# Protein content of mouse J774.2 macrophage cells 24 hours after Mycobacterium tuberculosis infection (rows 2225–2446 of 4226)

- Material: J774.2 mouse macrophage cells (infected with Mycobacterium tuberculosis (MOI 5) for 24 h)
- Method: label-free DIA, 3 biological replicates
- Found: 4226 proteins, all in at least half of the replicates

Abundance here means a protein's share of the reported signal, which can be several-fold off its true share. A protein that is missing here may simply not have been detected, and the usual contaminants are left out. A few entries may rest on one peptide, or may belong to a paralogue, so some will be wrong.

- DnaJ homolog subfamily C member 10 (Dnajc10)  48 ppm
- Lipoprotein lipase (Lpl)  48 ppm
- N-terminal kinase-like protein (Scyl1)  48 ppm
- sn-1-specific diacylglycerol lipase ABHD11 (Abhd11)  48 ppm
- Tyrosine-protein kinase BAZ1B (Baz1b)  48 ppm
- La-related protein 7 (Larp7)  48 ppm
- Nucleoporin Nup43 (Nup43)  48 ppm
- Phosphatidylinositol transfer protein beta isoform (Pitpnb)  48 ppm
- B-cell lymphoma/leukemia 10 (Bcl10)  48 ppm
- ER membrane protein complex subunit 6 (Emc6)  48 ppm
- Perilipin-2 (Plin2)  48 ppm
- U2 small nuclear ribonucleoprotein B'' (Snrpb2)  48 ppm
- FAS-associated factor 2 (Faf2)  48 ppm
- PAT complex subunit CCDC47 (Ccdc47)  48 ppm
- Protein wntless homolog (Wls)  47 ppm
- Small ribosomal subunit protein mS34 (Mrps34)  47 ppm
- Syntaxin-binding protein 3 (Stxbp3)  47 ppm
- Beta-1,4 N-acetylgalactosaminyltransferase 1 (B4galnt1)  47 ppm
- DnaJ homolog subfamily C member 2 (Dnajc2)  47 ppm
- Serine/arginine-rich splicing factor 10 (Srsf10)  47 ppm
- Signal recognition particle 19 kDa protein (Srp19)  47 ppm
- Single-stranded DNA-binding protein, mitochondrial (Ssbp1)  47 ppm
- Thimet oligopeptidase (Thop1)  47 ppm
- Cytoplasmic tRNA 2-thiolation protein 2 (Ctu2)  47 ppm
- Dual E2 ubiquitin-conjugating enzyme/E3 ubiquitin-protein ligase BIRC6 (Birc6)  47 ppm
- Casein kinase I isoform alpha (Csnk1a1)  47 ppm
- Platelet glycoprotein 4 (Cd36)  47 ppm
- Pumilio homolog 2 (Pum2)  47 ppm
- Renin receptor (Atp6ap2)  47 ppm
- Syntaxin-3 (Stx3)  47 ppm
- Small subunit processome component 20 homolog (Utp20)  47 ppm
- Striatin (Strn)  47 ppm
- Calpain-1 catalytic subunit (Capn1)  47 ppm
- Glutamine amidotransferase-like class 1 domain-containing protein 1 (Gatd1)  47 ppm
- Protein THEMIS2 (Themis2)  47 ppm
- Protein bicaudal D homolog 2 (Bicd2)  47 ppm
- Cis-aconitate decarboxylase (Acod1)  47 ppm
- Mitochondrial antiviral-signaling protein (Mavs)  47 ppm
- Mitochondrial import inner membrane translocase subunit Tim10 (Timm10)  47 ppm
- Nucleolar protein 14 (Nop14)  47 ppm
- Protein MEMO1 (Memo1)  47 ppm
- Mannose-1-phosphate guanylyltransferase regulatory subunit alpha (Gmppa)  47 ppm
- Programmed cell death protein 2 (Pdcd2)  47 ppm
- Dipeptidyl peptidase 9 (Dpp9)  47 ppm
- Structural maintenance of chromosomes flexible hinge domain-containing protein 1 (Smchd1)  47 ppm
- GEM-interacting protein (Gmip)  47 ppm
- Selenocysteine-specific elongation factor (Eefsec)  47 ppm
- YTH domain-containing family protein 1 (Ythdf1)  46 ppm
- Low affinity immunoglobulin gamma Fc region receptor II (Fcgr2)  46 ppm
- Large ribosomal subunit protein uL18m (Mrpl18)  46 ppm
- Small ribosomal subunit protein uS7m (Mrps7)  46 ppm
- Adenosine deaminase (Ada)  46 ppm
- Adenylate kinase isoenzyme 6 (Ak6)  46 ppm
- X-ray repair cross-complementing protein 5 (Xrcc5)  46 ppm
- Leukocyte surface antigen CD47 (Cd47)  46 ppm
- Glycylpeptide N-tetradecanoyltransferase 2 (Nmt2)  46 ppm
- Cleavage and polyadenylation specificity factor subunit 2 (Cpsf2)  46 ppm
- CCR4-NOT transcription complex subunit 3 (Cnot3)  46 ppm
- Nucleoporin Nup37 (Nup37)  46 ppm
- Mitochondrial inner membrane m-AAA protease component AFG3L1 (Afg3l1)  46 ppm
- Glucosamine 6-phosphate N-acetyltransferase (Gnpnat1)  46 ppm
- eEF1A lysine and N-terminal methyltransferase (Mettl13)  46 ppm
- Protein-L-isoaspartate(D-aspartate) O-methyltransferase (Pcmt1)  46 ppm
- E3 ubiquitin-protein ligase HUWE1 (Huwe1)  46 ppm
- Splicing factor 3B subunit 4 (Sf3b4)  46 ppm
- Ubiquitin carboxyl-terminal hydrolase 47 (Usp47)  46 ppm
- Mitochondrial glutamate carrier 1 (Slc25a22)  46 ppm
- Golgin subfamily A member 7 (Golga7)  46 ppm
- Cleavage stimulation factor subunit 2 tau variant (Cstf2t)  46 ppm
- Intersectin-2 (Itsn2)  46 ppm
- Ribosome biogenesis protein NOP53 (Nop53)  46 ppm
- NPC intracellular cholesterol transporter 2 (Npc2)  46 ppm
- Transcriptional repressor p66-beta (Gatad2b)  45 ppm
- NF-kappa-B-activating protein (Nkap)  45 ppm
- Glucose-induced degradation protein 8 homolog (Gid8)  45 ppm
- Nicotinate-nucleotide pyrophosphorylase [carboxylating] (Qprt)  45 ppm
- Probable ATP-dependent RNA helicase DDX56 (Ddx56)  45 ppm
- Protein FAM98A (Fam98a)  45 ppm
- Inorganic pyrophosphatase 2, mitochondrial (Ppa2)  45 ppm
- Translation initiation factor eIF2B subunit delta (Eif2b4)  45 ppm
- Glutathione synthetase (Gss)  45 ppm
- Signal peptide peptidase-like 2A (Sppl2a)  45 ppm
- Platelet factor 4 (Pf4)  45 ppm
- Ribosomal biogenesis protein LAS1L (Las1l)  45 ppm
- Nuclear pore complex protein Nup133 (Nup133)  45 ppm
- Erlin-2 (Erlin2)  45 ppm
- Crk-like protein (Crkl)  45 ppm
- Tuftelin-interacting protein 11 (Tfip11)  45 ppm
- Rho GTPase-activating protein 25 (Arhgap25)  45 ppm
- Interferon-induced helicase C domain-containing protein 1 (Ifih1)  45 ppm
- Casein kinase II subunit alpha' (Csnk2a2)  45 ppm
- Guanine nucleotide exchange factor MSS4 (Rabif)  45 ppm
- U3 small nucleolar RNA-associated protein 4 homolog (Utp4)  45 ppm
- Protein C10 (Grcc10)  45 ppm
- Small ribosomal subunit protein mS26 (Mrps26)  45 ppm
- NADH dehydrogenase [ubiquinone] 1 alpha subcomplex subunit 9, mitochondrial (Ndufa9)  45 ppm
- Ribonuclease P protein subunit p30 (Rpp30)  45 ppm
- Sister chromatid cohesion protein PDS5 homolog B (Pds5b)  44 ppm
- Large ribosomal subunit protein uL1m (Mrpl1)  44 ppm
- Ribosomal RNA processing protein 1 homolog B (Rrp1b)  44 ppm
- Maspardin (Spg21)  44 ppm
- Transcriptional repressor p66 alpha (Gatad2a)  44 ppm
- Pre-B-cell leukemia transcription factor-interacting protein 1 (Pbxip1)  44 ppm
- Polynucleotide 5'-hydroxyl-kinase NOL9 (Nol9)  44 ppm
- Sodium-coupled neutral amino acid symporter 1 (Slc38a1)  44 ppm
- 2-hydroxyacyl-CoA lyase 2 (Ilvbl)  44 ppm
- Large ribosomal subunit protein bL9m (Mrpl9)  44 ppm
- Kelch domain-containing protein 4 (Klhdc4)  44 ppm
- Cell cycle and apoptosis regulator protein 2 (Ccar2)  44 ppm
- Translation initiation factor eIF2B subunit epsilon (Eif2b5)  44 ppm
- Sodium/potassium-transporting ATPase subunit alpha-4 (Atp1a4)  44 ppm
- Propionyl-CoA carboxylase beta chain, mitochondrial (Pccb)  44 ppm
- Eukaryotic translation initiation factor 1 (Eif1)  44 ppm
- MAP7 domain-containing protein 1 (Map7d1)  43 ppm
- U3 small nucleolar ribonucleoprotein protein IMP3 (Imp3)  43 ppm
- 2'-5'-oligoadenylate synthase-like protein 2 (Oasl2)  43 ppm
- Gamma-aminobutyric acid receptor-associated protein (Gabarap)  43 ppm
- Nucleoporin NUP188 (Nup188)  43 ppm
- Protein FAM32A (Fam32a)  43 ppm
- NADH dehydrogenase [ubiquinone] 1 beta subcomplex subunit 1 (Ndufb1)  43 ppm
- Parafibromin (Cdc73)  43 ppm
- Bifunctional polynucleotide phosphatase/kinase (Pnkp)  43 ppm
- Integral membrane protein 2C (Itm2c)  43 ppm
- Leucine-rich repeat flightless-interacting protein 2 (Lrrfip2)  43 ppm
- FYVE, RhoGEF and PH domain-containing protein 3 (Fgd3)  43 ppm
- WD repeat-containing protein 91 (Wdr91)  43 ppm
- Cytoskeleton-associated protein 2 (Ckap2)  43 ppm
- NADPH:adrenodoxin oxidoreductase, mitochondrial (Fdxr)  43 ppm
- Palmitoyl-protein thioesterase 1 (Ppt1)  43 ppm
- Mitochondrial-processing peptidase subunit beta (Pmpcb)  43 ppm
- DNA polymerase delta subunit 3 (Pold3)  43 ppm
- MAP kinase-activated protein kinase 2 (Mapkapk2)  43 ppm
- Histone lysine acetyltransferase CREBBP (Crebbp)  43 ppm
- Negative elongation factor E (Nelfe)  43 ppm
- Protein mono-ADP-ribosyltransferase PARP9 (Parp9)  43 ppm
- Monocarboxylate transporter 10 (Slc16a10)  43 ppm
- Serine/threonine-protein phosphatase 6 regulatory subunit 1 (Ppp6r1)  43 ppm
- Small ribosomal subunit protein bS6m (Mrps6)  43 ppm
- Glycogen synthase kinase-3 beta (Gsk3b)  43 ppm
- ADP-ribosylation factor-like protein 6-interacting protein 1 (Arl6ip1)  43 ppm
- 1-phosphatidylinositol 4,5-bisphosphate phosphodiesterase beta-3 (Plcb3)  43 ppm
- V-type proton ATPase subunit D (Atp6v1d)  43 ppm
- Ubiquitin thioesterase otulin (Otulin)  43 ppm
- VPS35 endosomal protein-sorting factor-like (Vps35l)  43 ppm
- Nucleolar protein 6 (Nol6)  43 ppm
- Peroxisomal membrane protein PEX14 (Pex14)  42 ppm
- Mannose-P-dolichol utilization defect 1 protein (Mpdu1)  42 ppm
- HEAT repeat-containing protein 3 (Heatr3)  42 ppm
- SH3 domain-binding protein 1 (Sh3bp1)  42 ppm
- Nucleoporin NUP35 (Nup35)  42 ppm
- Polycomb protein EED (Eed)  42 ppm
- Opioid growth factor receptor (Ogfr)  42 ppm
- ATP-dependent DNA/RNA helicase DHX36 (Dhx36)  42 ppm
- 3-mercaptopyruvate sulfurtransferase (Mpst)  42 ppm
- Acetyl-coenzyme A synthetase, cytoplasmic (Acss2)  42 ppm
- Protein TANC1 (Tanc1)  42 ppm
- Proline-serine-threonine phosphatase-interacting protein 1 (Pstpip1)  42 ppm
- E3 ubiquitin-protein ligase UHRF1 (Uhrf1)  42 ppm
- Ran-binding protein 10 (Ranbp10)  42 ppm
- CCR4-NOT transcription complex subunit 9 (Cnot9)  42 ppm
- All-trans-retinol 13,14-reductase (Retsat)  42 ppm
- Small ribosomal subunit protein mS27 (Mrps27)  42 ppm
- Small ribosomal subunit protein mS35 (Mrps35)  42 ppm
- Antiviral innate immune response effector IFIT1 (Ifit1)  42 ppm
- Rho guanine nucleotide exchange factor 7 (Arhgef7)  42 ppm
- tRNA N6-adenosine threonylcarbamoyltransferase (Osgep)  42 ppm
- Mitochondrial disaggregase (Clpb)  42 ppm
- Calcium/calmodulin-dependent protein kinase type II subunit gamma (Camk2g)  42 ppm
- U6 snRNA-associated Sm-like protein LSm4 (Lsm4)  42 ppm
- Coiled-coil domain-containing protein 9 (Ccdc9)  42 ppm
- Allograft inflammatory factor 1 (Aif1)  42 ppm
- Importin subunit alpha-5 (Kpna1)  42 ppm
- Translation initiation factor eIF2B subunit alpha (Eif2b1)  41 ppm
- 3-hydroxyisobutyryl-CoA hydrolase, mitochondrial (Hibch)  41 ppm
- CDK2-associated and cullin domain-containing protein 1 (Cacul1)  41 ppm
- ATP-dependent RNA helicase DHX58 (Dhx58)  41 ppm
- DNA-directed RNA polymerase II subunit RPB9 (Polr2i)  41 ppm
- GTP cyclohydrolase 1 (Gch1)  41 ppm
- Zinc finger CCHC domain-containing protein 8 (Zcchc8)  41 ppm
- C-C motif chemokine 9 (Ccl9)  41 ppm
- Guanine nucleotide-binding protein G(i) subunit alpha-3 (Gnai3)  41 ppm
- Glycolipid transfer protein (Gltp)  41 ppm
- Complex I intermediate-associated protein 30, mitochondrial (Ndufaf1)  41 ppm
- Prolow-density lipoprotein receptor-related protein 1 (Lrp1)  41 ppm
- TATA box-binding protein-like 1 (Tbpl1)  41 ppm
- Condensin complex subunit 2 (Ncaph)  41 ppm
- EH domain-binding protein 1-like protein 1 (Ehbp1l1)  41 ppm
- Serine/threonine-protein phosphatase 5 (Ppp5c)  41 ppm
- 1-phosphatidylinositol 4,5-bisphosphate phosphodiesterase beta-2 (Plcb2)  41 ppm
- Hsp90 co-chaperone Cdc37-like 1 (Cdc37l1)  41 ppm
- Large ribosomal subunit protein uL16m (Mrpl16)  41 ppm
- AP-1 complex subunit sigma-1A (Ap1s1)  41 ppm
- Diacylglycerol kinase zeta (Dgkz)  41 ppm
- Xanthine dehydrogenase/oxidase (Xdh)  41 ppm
- Peflin (Pef1)  41 ppm
- Cytoskeleton-associated protein 4 (Ckap4)  41 ppm
- Ribosome biogenesis protein NSA2 homolog (Nsa2)  41 ppm
- Cytochrome P450 20A1 (Cyp20a1)  40 ppm
- GTPase NRas (Nras)  40 ppm
- G1/S-specific cyclin-D1 (Ccnd1)  40 ppm
- Glycogen synthase kinase-3 alpha (Gsk3a)  40 ppm
- Serine/threonine-protein kinase VRK1 (Vrk1)  40 ppm
- DNA-directed RNA polymerase II subunit RPB3 (Polr2c)  40 ppm
- Dolichyl-diphosphooligosaccharide--protein glycosyltransferase subunit TMEM258 (Tmem258)  40 ppm
- Uncharacterized protein C11orf98 homolog (Q9D937)  40 ppm
- DNA polymerase epsilon subunit 3 (Pole3)  40 ppm
- Histone deacetylase 2 (Hdac2)  40 ppm
- ESF1 homolog (Esf1)  40 ppm
- Calcineurin B homologous protein 1 (Chp1)  40 ppm
- Nucleolar complex protein 4 homolog (Noc4l)  40 ppm
- Leucine-rich repeat-containing protein 25 (Lrrc25)  40 ppm
- Small ribosomal subunit protein mS31 (Mrps31)  40 ppm
- Probable ATP-dependent RNA helicase DDX41 (Ddx41)  40 ppm
- Vitamin K epoxide reductase complex subunit 1 (Vkorc1)  40 ppm
- Mitochondrial pyruvate carrier 2 (Mpc2)  40 ppm
- Glutathione S-transferase Mu 5 (Gstm5)  40 ppm
- UTP--glucose-1-phosphate uridylyltransferase (Ugp2)  40 ppm
- Protein unc-93 homolog B1 (Unc93b1)  40 ppm
- Nuclear cap-binding protein subunit 1 (Ncbp1)  40 ppm
- SH3 domain-binding glutamic acid-rich-like protein 2 (Sh3bgrl2)  40 ppm
- Glutaredoxin-related protein 5, mitochondrial (Glrx5)  40 ppm
- Cytokine receptor-like factor 3 (Crlf3)  40 ppm